== Putative GTPase (Rmet_0294), Cupriavidus metallidurans [Q1LRP6] ==

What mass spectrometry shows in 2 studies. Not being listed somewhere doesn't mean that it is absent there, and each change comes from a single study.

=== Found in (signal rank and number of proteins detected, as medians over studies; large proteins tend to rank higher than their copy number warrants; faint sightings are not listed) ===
* cultured cells	rank 1200 of 2100 (2 studies, 1100 to 1200)

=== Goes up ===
* Cupriavidus metallidurans CH34 cells in mineral water; copper (5 days) vs untreated: 12x (n=3)
* Cupriavidus metallidurans CH34 cells in mineral water; copper ions (3 days) vs untreated: quantified only in Cu 3 d (n=3)
* Cupriavidus metallidurans CH34 cells in mineral water; copper ions (4 days) vs untreated: quantified only in Cu 4 d (n=3)